# ckb-4 Choline Kinase B in Caenorhabditis elegans [Q9GZF3]

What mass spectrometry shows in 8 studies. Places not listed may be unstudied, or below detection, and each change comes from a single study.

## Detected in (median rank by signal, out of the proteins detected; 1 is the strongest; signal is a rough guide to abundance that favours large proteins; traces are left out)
• whole organism: no. 2200 of 5100 (3 studies, 1900 to 3300)
• young adult: no. 3000 of 5200 (2 studies, 2800 to 3200)
• whole animal: no. 3100 of 5000 (3 studies, 1800 to 3400)

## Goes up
• vhl-1(ok161) mutant vs wild type — young adult Caenorhabditis elegans worms — 1.8× (n=3)

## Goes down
• 200 µg/mL silica nanoparticles vs water mock control — whole 4-day-old adult Caenorhabditis elegans EG1285 unc-47p::GFP GABAergic reporter worms — 1.6× (n=6)